# Fabp3 (Fatty acid-binding protein, heart), Mus musculus (entries 1 to 157 of 315)

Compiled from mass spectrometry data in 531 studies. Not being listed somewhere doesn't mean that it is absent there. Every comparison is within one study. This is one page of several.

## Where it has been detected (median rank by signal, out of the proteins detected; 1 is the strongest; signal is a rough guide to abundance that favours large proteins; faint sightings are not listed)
* muscle-tendon junction | #11 of 3400 (1 study)
* left ventricle | #17 of 4600 (7 studies, 1 to 380)
* right ventricle | #18 of 4800 (4 studies, 7 to 28)
* heart infarct border zone | #16 of 2900 (1 study)
* tendon | #18 of 3600 (1 study)
* heart | #22 of 3300 (40 studies, middle half 8 to 70)
* right atrium | #28 of 5500 (2 studies, 9 to 48)
* left atrium | #30 of 5300 (2 studies, 7 to 54)
* soleus muscle | #28 of 3500 (8 studies, middle half 21 to 37)
* heart left ventricle | #28 of 2500 (8 studies, middle half 23 to 73)
* cardiomyocytes | #28 of 1600 (4 studies, 12 to 46)
* skeletal muscle | #55 of 2800 (17 studies, middle half 48 to 65)
* quadriceps muscle | #58 of 3100 (3 studies, 28 to 92)
* CGR8 cells | #88 of 6000 (1 study)
* diaphragm | #92 of 6100 (1 study)
* gastrocnemius muscle | #58 of 2300 (8 studies, middle half 55 to 88)
* thoracic aorta | #110 of 7900 (1 study)
* tibialis anterior muscle | #57 of 1900 (4 studies, 49 to 120)
* extensor digitorum longus muscle | #88 of 3400 (2 studies, 54 to 120)
* triceps brachii muscle | #70 of 2000 (1 study)
* rectus femoris muscle | #91 of 2700 (1 study)
* orthotopic ovarian tumor | #56 of 930 (1 study)
* brown adipose tissue | #120 of 3800 (12 studies, middle half 90 to 210)
* cardiac outflow tract | #160 of 6200 (1 study)
* adipose tissue | #160 of 6500 (1 study)
* testis | #180 of 5200 (9 studies, middle half 110 to 380)
* muscle | #150 of 3500 (3 studies, 91 to 220)
* blastocyst | #210 of 4200 (5 studies, 8 to 530)
* embryonic heart ventricle | #87 of 500 (1 study)
* gastric epithelial cells | #270 of 4400 (1 study)
* cerebrospinal fluid | #200 of 1900 (4 studies, 150 to 370)
* kidney tubules | #370 of 6100 (2 studies, 360 to 380)
* cultured hippocampal neurons | #340 of 4400 (1 study)
* stomach | #450 of 7400 (2 studies, 410 to 500)
* motor cortex | #260 of 2100 (1 study)
* thalamus | #430 of 5200 (2 studies, 380 to 480)
* aorta | #380 of 3600 (5 studies, 88 to 830)
* corpus callosum | #460 of 5100 (2 studies, 360 to 560)
* gastruloids | #460 of 5000 (1 study)
* brainstem | #370 of 3300 (1 study)
* subcutaneous white adipose tissue | #550 of 6900 (2 studies, 52 to 1000)
* pluripotent stem cells | #580 of 7000 (1 study)
* heart endothelial cells | #200 of 820 (1 study)
* skeletal muscle fibers | #280 of 1500 (3 studies, 180 to 380)
* cerebral cortex | #490 of 4500 (15 studies, middle half 310 to 840)
* kidney | #520 of 4800 (26 studies, middle half 300 to 620)
* cortex | #440 of 3400 (4 studies, 150 to 850)
* prefrontal cortex | #570 of 5600 (4 studies, 400 to 610)
* cerebellum | #490 of 3600 (11 studies, middle half 340 to 890)
* subcutaneous adipose tissue | #640 of 6200 (2 studies, 280 to 1000)
* brain | #540 of 4400 (43 studies, middle half 330 to 940)
* primary neurons | #600 of 5000 (2 studies, 560 to 640)
* striatum | #570 of 4600 (10 studies, middle half 290 to 810)
* hippocampus | #580 of 4100 (45 studies, middle half 450 to 780)
* hypothalamus | #590 of 3900 (9 studies, middle half 270 to 780)
* sciatic nerve | #780 of 6400 (5 studies, 330 to 910)
* urine | #350 of 1300 (2 studies, 350 to 360)
* blood serum | #240 of 630 (2 studies, 83 to 410)
* nucleus accumbens | #430 of 1900 (3 studies, 200 to 780)
* olfactory bulb | #680 of 4800 (2 studies, 500 to 870)
* spinal cord | #570 of 3300 (5 studies, 210 to 780)
* glomerulus | #670 of 4200 (5 studies, 310 to 1900)
* blood plasma | #310 of 890 (8 studies, middle half 230 to 520)
* lung | #750 of 5000 (17 studies, middle half 570 to 1200)
* caudate putamen | #410 of 1500 (1 study)
* frontal cortex | #700 of 4200 (3 studies, 280 to 770)
* ovary | #940 of 6900 (2 studies, 650 to 1200)
* cultured microglia | #950 of 7000 (1 study)
* forebrain | #790 of 4700 (2 studies, 370 to 1200)
* bone marrow | #940 of 5800 (2 studies, 580 to 1300)
* Purkinje cells | #640 of 2600 (1 study)
* medial forebrain bundle | #480 of 1500 (1 study)
* N9 microglia | #1000 of 6300 (1 study)
* embryonic stem cells | #900 of 4900 (26 studies, middle half 460 to 1300)
* cortico-hippocampal neurons | #820 of 3800 (1 study)
* mixed forebrain culture | #770 of 3300 (1 study)
* ventral mesencephalon | #530 of 1500 (1 study)
* cortical neurons | #1100 of 5500 (7 studies, 79 to 1500)
* neuroblastoma tumor | #1300 of 8200 (2 studies, 500 to 2200)
* peripheral nerve | #810 of 2900 (1 study)
* dentate gyrus granule cell layer | #920 of 3700 (1 study)
* kidney cortex | #650 of 1700 (2 studies, 480 to 810)
* muscle stem cells | #1200 of 5900 (2 studies, 980 to 1400)
* cochlea | #560 of 1300 (1 study)
* BV-2 cells | #1200 of 6100 (4 studies, 890 to 2500)
* neural retina | #1300 of 6200 (2 studies, 1200 to 1300)
* prostate | #910 of 3100 (2 studies, 520 to 1300)
* hippocampal CA pyramidal cell layer | #1000 of 3800 (1 study)
* brain endothelial cells | #1200 of 4900 (4 studies, 1200 to 2000)
* kidney (Mus musculus with Mouse kidney parvovirus) | #780 of 2100 (1 study)
* ventral tegmental area | #1000 of 3200 (1 study)
* C2C12 myotubes | #1100 of 3700 (4 studies, 180 to 3300)
* aortic root | #920 of 2400 (1 study)
* retina | #1200 of 4500 (11 studies, middle half 1100 to 1500)
* hippocampal neurons | #1600 of 7300 (2 studies, 660 to 2600)
* kidney glomerulus | #1800 of 8800 (1 study)
* pelvis | #1500 of 6100 (1 study)
* morula | #1100 of 3300 (1 study)
* jejunum | #1300 of 4500 (2 studies, 1100 to 1600)
* neural stem cells | #1200 of 3100 (1 study)
* hippocampal slice culture | #880 of 1800 (1 study)
* epididymal white adipose tissue | #1500 of 4800 (3 studies, 1500 to 2900)
* ear dermis | #940 of 2000 (1 study)
* bone marrow-derived macrophages | #1700 of 6200 (8 studies, middle half 1300 to 2100)
* medial prefrontal cortex | #1100 of 2400 (1 study)
* bone marrow-derived macrophages (Mus musculus with Mycobacterium avium) | #1100 of 2100 (1 study)
* dorsal root ganglion | #2100 of 7900 (3 studies, 1200 to 2100)
* thymus | #2100 of 7900 (2 studies, 290 to 3900)
* cortical cultures | #1500 of 4200 (1 study)
* cortical cultures (Mus musculus with Human alphaherpesvirus 1) | #1500 of 4100 (1 study)
* kidney abscess (Mus musculus with Staphylococcus aureus) | #1200 of 2100 (1 study)
* circle of Willis | #1600 of 4000 (1 study)
* pancreatic islets | #2200 of 7200 (4 studies, 1600 to 4700)
* back skin dermis | #1100 of 1900 (1 study)
* immortalized macrophages | #1900 of 4900 (1 study)
* submandibular gland | #1700 of 3900 (1 study)
* primary myoblasts | #2100 of 6000 (1 study)
* C2C12 cells | #2300 of 7200 (1 study)
* microglia | #2100 of 5100 (6 studies, 500 to 3000)
* peritoneal macrophages | #2400 of 6800 (1 study)
* nucleus pulposus | #1900 of 4300 (1 study)
* forebrain excitatory neurons | #2000 of 4700 (1 study)
* spermatocytes | #2500 of 7000 (1 study)
* forearm bone | #2500 of 6400 (1 study)
* intestine | #1600 of 2600 (1 study)
* round spermatids | #2500 of 6100 (2 studies, 1300 to 3600)
* abscess interface (Mus musculus with Staphylococcus aureus) | #1500 of 2200 (1 study)
* glomeruli | #3300 of 9700 (1 study)
* spermatogonia | #2900 of 7300 (1 study)
* embryonic fibroblasts | #2700 of 6400 (8 studies, middle half 2200 to 3300)
* tenocytes | #2700 of 6200 (1 study)
* preosteoclasts | #2700 of 5600 (1 study)
* cortical astrocytes | #2900 of 6500 (1 study)
* inhibitory forebrain neurons | #2300 of 3800 (1 study)
* paw skin | #3100 of 6900 (2 studies, 2200 to 4000)
* lung tumor | #2700 of 5000 (2 studies, 1800 to 3600)
* spleen | #3500 of 8600 (2 studies, 1600 to 5500)
* back skin | #2300 of 3600 (1 study)
* mammary xenograft tumor (Homo sapiens with Mus musculus) | #3600 of 8100 (1 study)
* forepaw | #2400 of 3500 (1 study)
* astrocytes | #3300 of 6200 (1 study)
* RAW264.7 cells | #3300 of 6200 (1 study)
* colon | #3500 of 6800 (4 studies, 910 to 5700)
* embryo | #3200 of 5700 (1 study)
* NSC-34 cells | #3400 of 6300 (1 study)
* iKras PDAC cells | #3200 of 5100 (1 study)
* IMG microglial cells | #4100 of 7700 (2 studies, 4000 to 4200)
* lung fibroblasts | #4000 of 7100 (1 study)
* hippocampal graft (Homo sapiens with Mus musculus) | #4300 of 7600 (1 study)
* embryo head | #5100 of 7400 (1 study)

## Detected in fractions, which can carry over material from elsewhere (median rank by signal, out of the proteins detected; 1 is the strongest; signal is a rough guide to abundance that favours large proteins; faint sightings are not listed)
* heart, membranes | #42 of 3800 (2 studies, 36 to 48)
* skeletal muscle, soluble fraction | #61 of 3100 (1 study)
* cerebral cortex, cytosol | #140 of 8200 (1 study)
* gastrocnemius muscle, soluble fraction | #100 of 4300 (1 study)
* heart left ventricle, soluble fraction | #130 of 3800 (1 study)
* hippocampus, cytosol | #240 of 7800 (1 study)
* blood serum, VLDL | #86 of 960 (1 study)